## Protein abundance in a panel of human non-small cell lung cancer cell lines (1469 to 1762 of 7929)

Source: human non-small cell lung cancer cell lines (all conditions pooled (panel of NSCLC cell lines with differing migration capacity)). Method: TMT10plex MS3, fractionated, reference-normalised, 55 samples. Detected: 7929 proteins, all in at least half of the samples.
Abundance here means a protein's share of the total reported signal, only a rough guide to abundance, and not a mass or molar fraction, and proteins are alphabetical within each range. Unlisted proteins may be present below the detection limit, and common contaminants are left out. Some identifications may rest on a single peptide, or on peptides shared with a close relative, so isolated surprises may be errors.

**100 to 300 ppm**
- AAK1, AP2-associated protein kinase 1 [Q2M2I8]
- ABCF3, ATP-binding cassette sub-family F member 3 [Q9NUQ8]
- ACOT1, Acyl-coenzyme A thioesterase 1 [Q86TX2]
- ADA, Adenosine deaminase [P00813]
- ADSL, Adenylosuccinate lyase [P30566]
- AGL, Glycogen debranching enzyme [P35573]
- AGO2, Protein argonaute-2 [Q9UKV8]
- AKAP12, A-kinase anchor protein 12 [Q02952]
- AKAP9, A-kinase anchor protein 9 [Q99996]
- ALDH6A1, Methylmalonate-semialdehyde/malonate-semialdehyde dehydrogenase [acylating], mitochondrial [Q02252]
- AMPD2, AMP deaminase 2 [Q01433]
- AP3D1, AP-3 complex subunit delta-1 [O14617]
- APEX1, DNA repair nuclease/redox regulator APEX1 [P27695]
- ARFGEF1, Brefeldin A-inhibited guanine nucleotide-exchange protein 1 [Q9Y6D6]
- ARFIP1, Arfaptin-1 [P53367]
- ARL3, ADP-ribosylation factor-like protein 3 [P36405]
- ASAH1, Acid ceramidase [Q13510]
- ASH2L, Set1/Ash2 histone methyltransferase complex subunit ASH2 [Q9UBL3]
- ASL, Argininosuccinate lyase [P04424]
- ATP2B1, Plasma membrane calcium-transporting ATPase 1 [P20020]
- ATP5PF, ATP synthase peripheral stalk subunit F6, mitochondrial [P18859]
- ATP6V1C1, V-type proton ATPase subunit C 1 [P21283]
- BIN1, Myc box-dependent-interacting protein 1 [O00499]
- BRF1, Transcription factor IIIB 90 kDa subunit [Q92994]
- BRIX1, Ribosome biogenesis protein BRX1 homolog [Q8TDN6]
- CAPZA1, F-actin-capping protein subunit alpha-1 [P52907]
- CBR3, Carbonyl reductase [NADPH] 3 [O75828]
- CCN1, CCN family member 1 [O00622]
- CEBPZ, CCAAT/enhancer-binding protein zeta [Q03701]
- CELF1, CUGBP Elav-like family member 1 [Q92879]
- CFL2, Cofilin-2 [Q9Y281]
- CHAMP1, Chromosome alignment-maintaining phosphoprotein 1 [Q96JM3]
- CHCHD2P9, Putative coiled-coil-helix-coiled-coil-helix domain-containing protein CHCHD2P9, mitochondrial [Q5T1J5]
- CHMP4A, Charged multivesicular body protein 4a [Q9BY43]
- CKB, Creatine kinase B-type [P12277]
- CLNS1A, Methylosome subunit pICln [P54105]
- CLPB, Mitochondrial disaggregase [Q9H078]
- CMBL, Carboxymethylenebutenolidase homolog [Q96DG6]
- COPZ1, Coatomer subunit zeta-1 [P61923]
- CPSF2, Cleavage and polyadenylation specificity factor subunit 2 [Q9P2I0]
- CRIP2, Cysteine-rich protein 2 [P52943]
- CRKL, Crk-like protein [P46109]
- CSTB, Cystatin-B [P04080]
- CSTF3, Cleavage stimulation factor subunit 3 [Q12996]
- CTBP1, C-terminal-binding protein 1 [Q13363]
- CTPS2, CTP synthase 2 [Q9NRF8]
- CWC15, Spliceosome-associated protein CWC15 homolog [Q9P013]
- CYC1, Cytochrome c1, heme protein, mitochondrial [P08574]
- CZIB, CXXC motif containing zinc binding protein [Q9NWV4]
- DAZAP1, DAZ-associated protein 1 [Q96EP5]
- DCTD, Deoxycytidylate deaminase [P32321]
- DCTN4, Dynactin subunit 4 [Q9UJW0]
- DDX24, ATP-dependent RNA helicase DDX24 [Q9GZR7]
- DDX47, Probable ATP-dependent RNA helicase DDX47 [Q9H0S4]
- DHPS, Deoxyhypusine synthase [P49366]
- DHX30, ATP-dependent RNA helicase DHX30 [Q7L2E3]
- DIP2B, Disco-interacting protein 2 homolog B [Q9P265]
- DNAJC2, DnaJ homolog subfamily C member 2 [Q99543]
- DNTTIP2, Deoxynucleotidyltransferase terminal-interacting protein 2 [Q5QJE6]
- DRG2, Developmentally-regulated GTP-binding protein 2 [P55039]
- EIF3G, Eukaryotic translation initiation factor 3 subunit G [O75821]
- EIF4E, Eukaryotic translation initiation factor 4E [P06730]
- ERH, Enhancer of rudimentary homolog [P84090]
- ETHE1, Persulfide dioxygenase ETHE1, mitochondrial [O95571]
- EXOC8, Exocyst complex component 8 [Q8IYI6]
- FAM50A, Protein FAM50A [Q14320]
- FHL2, Four and a half LIM domains protein 2 [Q14192]
- GATAD2B, Transcriptional repressor p66-beta [Q8WXI9]
- GIGYF2, GRB10-interacting GYF protein 2 [Q6Y7W6]
- GLYR1, Cytokine-like nuclear factor N-PAC [Q49A26]
- GNL1, Guanine nucleotide-binding protein-like 1 [P36915]
- GOLGA2, Golgin subfamily A member 2 [Q08379]
- GPHN, Gephyrin [Q9NQX3]
- GRSF1, G-rich sequence factor 1 [Q12849]
- GRWD1, Glutamate-rich WD repeat-containing protein 1 [Q9BQ67]
- GSK3B, Glycogen synthase kinase-3 beta [P49841]
- GTF2F2, General transcription factor IIF subunit 2 [P13984]
- GTPBP4, GTP-binding protein 4 [Q9BZE4]
- HADH, Hydroxyacyl-coenzyme A dehydrogenase, mitochondrial [Q16836]
- HEATR1, HEAT repeat-containing protein 1 [Q9H583]
- HECTD1, E3 ubiquitin-protein ligase HECTD1 [Q9ULT8]
- HERC4, Probable E3 ubiquitin-protein ligase HERC4 [Q5GLZ8]
- HIBCH, 3-hydroxyisobutyryl-CoA hydrolase, mitochondrial [Q6NVY1]
- HK2, Hexokinase-2 [P52789]
- HMGCS1, Hydroxymethylglutaryl-CoA synthase, cytoplasmic [Q01581]
- IFI35, Interferon-induced 35 kDa protein [P80217]
- IKBIP, Inhibitor of nuclear factor kappa-B kinase-interacting protein [Q70UQ0]
- ILKAP, Integrin-linked kinase-associated serine/threonine phosphatase 2C [Q9H0C8]
- INPPL1, Phosphatidylinositol 3,4,5-trisphosphate 5-phosphatase 2 [O15357]
- IRF2BPL, Probable E3 ubiquitin-protein ligase IRF2BPL [Q9H1B7]
- KDM3B, Lysine-specific demethylase 3B [Q7LBC6]
- LANCL1, Glutathione S-transferase LANCL1 [O43813]
- LIMS1, LIM and senescent cell antigen-like-containing domain protein 1 [P48059]
- LRRC40, Leucine-rich repeat-containing protein 40 [Q9H9A6]
- LSM2, U6 snRNA-associated Sm-like protein LSm2 [Q9Y333]
- LYPLAL1, Lysophospholipase-like protein 1 [Q5VWZ2]
- MAD1L1, Mitotic spindle assembly checkpoint protein MAD1 [Q9Y6D9]
- MBNL1, Muscleblind-like protein 1 [Q9NR56]
- MRPL17, Large ribosomal subunit protein bL17m [Q9NRX2]
- MRPL24, Large ribosomal subunit protein uL24m [Q96A35]
- MRPL44, Large ribosomal subunit protein mL44 [Q9H9J2]
- MRPS17, Small ribosomal subunit protein uS17m [Q9Y2R5]
- MRPS35, Small ribosomal subunit protein mS35 [P82673]
- MTA2, Metastasis-associated protein MTA2 [O94776]
- MYBBP1A, Myb-binding protein 1A [Q9BQG0]
- MYO1E, Unconventional myosin-Ie [Q12965]
- NAA25, N-alpha-acetyltransferase 25, NatB auxiliary subunit [Q14CX7]
- NACA, Nascent polypeptide-associated complex subunit alpha [Q13765]
- NAE1, NEDD8-activating enzyme E1 regulatory subunit [Q13564]
- NCAPG, Condensin complex subunit 3 [Q9BPX3]
- NCOA5, Nuclear receptor coactivator 5 [Q9HCD5]
- NCOR1, Nuclear receptor corepressor 1 [O75376]
- NDRG1, Protein NDRG1 [Q92597]
- NDUFV2, NADH dehydrogenase [ubiquinone] flavoprotein 2, mitochondrial [P19404]
- NIPSNAP2, Protein NipSnap homolog 2 [O75323]
- NKRF, NF-kappa-B-repressing factor [O15226]
- NMD3, 60S ribosomal export protein NMD3 [Q96D46]
- NOP56, Nucleolar protein 56 [O00567]
- NT5E, 5'-nucleotidase [P21589]
- NUP133, Nuclear pore complex protein Nup133 [Q8WUM0]
- NUP205, Nuclear pore complex protein Nup205 [Q92621]
- NXN, Nucleoredoxin [Q6DKJ4]
- PACS1, Phosphofurin acidic cluster sorting protein 1 [Q6VY07]
- PBDC1, Protein PBDC1 [Q9BVG4]
- PFDN6, Prefoldin subunit 6 [O15212]
- PGAM5, Serine/threonine-protein phosphatase PGAM5, mitochondrial [Q96HS1]
- PITPNA, Phosphatidylinositol transfer protein alpha isoform [Q00169]
- POLDIP3, Polymerase delta-interacting protein 3 [Q9BY77]
- POLR1C, DNA-directed RNA polymerases I and III subunit RPAC1 [O15160]
- POLR2B, DNA-directed RNA polymerase II subunit RPB2 [P30876]
- PPIF, Peptidyl-prolyl cis-trans isomerase F, mitochondrial [P30405]
- PPM1A, Protein phosphatase 1A [P35813]
- PRPSAP1, Phosphoribosyl pyrophosphate synthase-associated protein 1 [Q14558]
- PSMB9, Proteasome subunit beta type-9 [P28065]
- PTPA, Serine/threonine-protein phosphatase 2A activator [Q15257]
- PYCR3, Pyrroline-5-carboxylate reductase 3 [Q53H96]
- RAD21, Double-strand-break repair protein rad21 homolog [O60216]
- RBBP5, Retinoblastoma-binding protein 5 [Q15291]
- RHOA, Transforming protein RhoA [P61586]
- RNASET2, Ribonuclease T2 [O00584]
- RPL31, Large ribosomal subunit protein eL31 [P62899]
- RPL36, Large ribosomal subunit protein eL36 [Q9Y3U8]
- RPRD2, Regulation of nuclear pre-mRNA domain-containing protein 2 [Q5VT52]
- RPS6KA1, Ribosomal protein S6 kinase alpha-1 [Q15418]
- RUFY1, RUN and FYVE domain-containing protein 1 [Q96T51]
- S100A4, Protein S100-A4 [P26447]
- S100P, Protein S100-P [P25815]
- SCRIB, Protein scribble homolog [Q14160]
- SDF4, 45 kDa calcium-binding protein [Q9BRK5]
- SEC13, Protein SEC13 homolog [P55735]
- SEC23IP, SEC23-interacting protein [Q9Y6Y8]
- SEC24D, Protein transport protein Sec24D [O94855]
- SNRNP40, U5 small nuclear ribonucleoprotein 40 kDa protein [Q96DI7]
- SNRPG, Small nuclear ribonucleoprotein G [P62308]
- SRSF5, Serine/arginine-rich splicing factor 5 [Q13243]
- STAM, Signal transducing adapter molecule 1 [Q92783]
- STAT6, Signal transducer and activator of transcription 6 [P42226]
- STRN3, Striatin-3 [Q13033]
- TACC2, Transforming acidic coiled-coil-containing protein 2 [O95359]
- TBC1D15, TBC1 domain family member 15 [Q8TC07]
- TBC1D5, TBC1 domain family member 5 [Q92609]
- TBCD, Tubulin-specific chaperone D [Q9BTW9]
- TBRG4, FAST kinase domain-containing protein 4 [Q969Z0]
- TPMT, Thiopurine S-methyltransferase [P51580]
- TPX2, Targeting protein for Xklp2 [Q9ULW0]
- TUBB6, Tubulin beta-6 chain [Q9BUF5]
- TUBB8, Tubulin beta-8 chain [Q3ZCM7]
- UAP1, UDP-N-acetylhexosamine pyrophosphorylase [Q16222]
- UBTF, Nucleolar transcription factor 1 [P17480]
- UBXN1, UBX domain-containing protein 1 [Q04323]
- UQCRB, Cytochrome b-c1 complex subunit 7 [P14927]
- USP39, Ubiquitin carboxyl-terminal hydrolase 39 [Q53GS9]
- VAC14, Protein VAC14 homolog [Q08AM6]
- WASF2, Actin-binding protein WASF2 [Q9Y6W5]
- WASH3P, Putative WAS protein family homolog 3 [C4AMC7]
- WBP11, WW domain-binding protein 11 [Q9Y2W2]
- WDR11, WD repeat-containing protein 11 [Q9BZH6]
- WDR18, WD repeat-containing protein 18 [Q9BV38]
- XPOT, Exportin-T [O43592]
- XRCC1, DNA repair protein XRCC1 [P18887]
- YBX2, Y-box-binding protein 2 [Q9Y2T7]
- YTHDF2, YTH domain-containing family protein 2 [Q9Y5A9]
- YWHAB, 14-3-3 protein beta/alpha [P31946]

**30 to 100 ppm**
- ACAD9, Complex I assembly factor ACAD9, mitochondrial [Q9H845]
- ACSF2, Medium-chain acyl-CoA ligase ACSF2, mitochondrial [Q96CM8]
- ALCAM, CD166 antigen [Q13740]
- ALDH16A1, Aldehyde dehydrogenase family 16 member A1 [Q8IZ83]
- ANK3, Ankyrin-3 [Q12955]
- ANKFY1, Rabankyrin-5 [Q9P2R3]
- ANPEP, Aminopeptidase N [P15144]
- ARID1A, AT-rich interactive domain-containing protein 1A [O14497]
- BRD4, Bromodomain-containing protein 4 [O60885]
- CAP2, Adenylyl cyclase-associated protein 2 [P40123]
- CDK1, Cyclin-dependent kinase 1 [P06493]
- CDKN2AIP, CDKN2A-interacting protein [Q9NXV6]
- CMAS, N-acylneuraminate cytidylyltransferase [Q8NFW8]
- COL12A1, Collagen alpha-1(XII) chain [Q99715]
- COPS2, COP9 signalosome complex subunit 2 [P61201]
- COX7A2, Cytochrome c oxidase subunit 7A2, mitochondrial [P14406]
- CPOX, Oxygen-dependent coproporphyrinogen-III oxidase, mitochondrial [P36551]
- CTNNBL1, Beta-catenin-like protein 1 [Q8WYA6]
- DHFR2, Dihydrofolate reductase 2, mitochondrial [Q86XF0]
- DHX36, ATP-dependent DNA/RNA helicase DHX36 [Q9H2U1]
- DNAAF10, Dynein axonemal assembly factor 10 [Q96MX6]
- DNAJB4, DnaJ homolog subfamily B member 4 [Q9UDY4]
- DNPEP, Aspartyl aminopeptidase [Q9ULA0]
- DOCK5, Dedicator of cytokinesis protein 5 [Q9H7D0]
- DPP9, Dipeptidyl peptidase 9 [Q86TI2]
- EGFR, Epidermal growth factor receptor [P00533]
- EHD2, EH domain-containing protein 2 [Q9NZN4]
- EPS15, Epidermal growth factor receptor substrate 15 [P42566]
- EPS15L1, Epidermal growth factor receptor substrate 15-like 1 [Q9UBC2]
- ERAL1, GTPase Era, mitochondrial [O75616]
- FAM83H, Protein FAM83H [Q6ZRV2]
- FTO, Alpha-ketoglutarate-dependent dioxygenase FTO [Q9C0B1]
- GLG1, Golgi apparatus protein 1 [Q92896]
- GLRX, Glutaredoxin-1 [P35754]
- GOLGB1, Golgin subfamily B member 1 [Q14789]
- GSTK1, Glutathione S-transferase kappa 1 [Q9Y2Q3]
- H1-4, Histone H1.4 [P10412]
- IFI16, Gamma-interferon-inducible protein 16 [Q16666]
- ITPA, Inosine triphosphate pyrophosphatase [Q9BY32]
- KHDRBS1, KH domain-containing, RNA-binding, signal transduction-associated protein 1 [Q07666]
- KIF4B, Chromosome-associated kinesin KIF4B [Q2VIQ3]
- LAMC2, Laminin subunit gamma-2 [Q13753]
- LAMP2, Lysosome-associated membrane glycoprotein 2 [P13473]
- LSM8, U6 snRNA-associated Sm-like protein LSm8 [O95777]
- LSS, Lanosterol synthase [P48449]
- MAPKAPK2, MAP kinase-activated protein kinase 2 [P49137]
- MISP, Mitotic interactor and substrate of PLK1 [Q8IVT2]
- MMUT, Methylmalonyl-CoA mutase, mitochondrial [P22033]
- MPHOSPH10, U3 small nucleolar ribonucleoprotein protein MPP10 [O00566]
- MRPL23, Large ribosomal subunit protein uL23m [Q16540]
- MRPL4, Large ribosomal subunit protein uL4m [Q9BYD3]
- MYEF2, Myelin expression factor 2 [Q9P2K5]
- NBN, Nibrin [O60934]
- NCBP1, Nuclear cap-binding protein subunit 1 [Q09161]
- NDUFS5, NADH dehydrogenase [ubiquinone] iron-sulfur protein 5 [O43920]
- NDUFS6, NADH dehydrogenase [ubiquinone] iron-sulfur protein 6, mitochondrial [O75380]
- NELFE, Negative elongation factor E [P18615]
- NPLOC4, Nuclear protein localization protein 4 homolog [Q8TAT6]
- NT5C2, Cytosolic purine 5'-nucleotidase [P49902]
- NUP107, Nuclear pore complex protein Nup107 [P57740]
- NUP35, Nucleoporin NUP35 [Q8NFH5]
- OAS3, 2'-5'-oligoadenylate synthase 3 [Q9Y6K5]
- P3H1, Prolyl 3-hydroxylase 1 [Q32P28]
- PARD3, Partitioning defective 3 homolog [Q8TEW0]
- PCBP3, Poly(rC)-binding protein 3 [P57721]
- PCM1, Pericentriolar material 1 protein [Q15154]
- PCYOX1, Prenylcysteine oxidase 1 [Q9UHG3]
- PDHX, Pyruvate dehydrogenase protein X component, mitochondrial [O00330]
- PLAA, Phospholipase A-2-activating protein [Q9Y263]
- POLR2L, DNA-directed RNA polymerases I, II, and III subunit RPABC5 [P62875]
- PPFIBP1, Liprin-beta-1 [Q86W92]
- PPP1CB, Serine/threonine-protein phosphatase PP1-beta catalytic subunit [P62140]
- PQBP1, Polyglutamine-binding protein 1 [O60828]
- PSPH, Phosphoserine phosphatase [P78330]
- PTPRF, Receptor-type tyrosine-protein phosphatase F [P10586]
- RAB11FIP1, Rab11 family-interacting protein 1 [Q6WKZ4]
- RAB11FIP5, Rab11 family-interacting protein 5 [Q9BXF6]
- RBM12, RNA-binding protein 12 [Q9NTZ6]
- RBM28, RNA-binding protein 28 [Q9NW13]
- RCOR1, REST corepressor 1 [Q9UKL0]
- RIC8A, Chaperone Ric-8A [Q9NPQ8]
- RIDA, 2-iminobutanoate/2-iminopropanoate deaminase [P52758]
- RNF40, E3 ubiquitin-protein ligase BRE1B [O75150]
- RPL18, Large ribosomal subunit protein eL18 [Q07020]
- RPL18A, Large ribosomal subunit protein eL20 [Q02543]
- RPL32, Large ribosomal subunit protein eL32 [P62910]
- RPL35, Large ribosomal subunit protein uL29 [P42766]
- RRP1B, Ribosomal RNA processing protein 1 homolog B [Q14684]
- RRP9, U3 small nucleolar RNA-interacting protein 2 [O43818]
- SDCBP, Syntenin-1 [O00560]
- SDSL, Serine dehydratase-like [Q96GA7]
- SEPTIN8, Septin-8 [Q92599]
- SIN3A, Paired amphipathic helix protein Sin3a [Q96ST3]
- SLAIN2, SLAIN motif-containing protein 2 [Q9P270]
- SLC4A1AP, Kanadaptin [Q9BWU0]
- SOD1, Superoxide dismutase [Cu-Zn] [P00441]
- SRRM1, Serine/arginine repetitive matrix protein 1 [Q8IYB3]
- STAG2, Cohesin subunit SA-2 [Q8N3U4]
- STK3, Serine/threonine-protein kinase 3 [Q13188]
- STRN, Striatin [O43815]
- STXBP2, Syntaxin-binding protein 2 [Q15833]
- TK1, Thymidine kinase, cytosolic [P04183]
- TMSB10, Thymosin beta-10 [P63313]
- TOX4, TOX high mobility group box family member 4 [O94842]
- TRMT6, tRNA (adenine(58)-N(1))-methyltransferase non-catalytic subunit TRM6 [Q9UJA5]
- UBE2D2, Ubiquitin-conjugating enzyme E2 D2 [P62837]
- UROD, Uroporphyrinogen decarboxylase [P06132]
- VPS4A, Vacuolar protein sorting-associated protein 4A [Q9UN37]
- WDR36, WD repeat-containing protein 36 [Q8NI36]
- WDR5, WD repeat-containing protein 5 [P61964]
- WTAP, Pre-mRNA-splicing regulator WTAP [Q15007]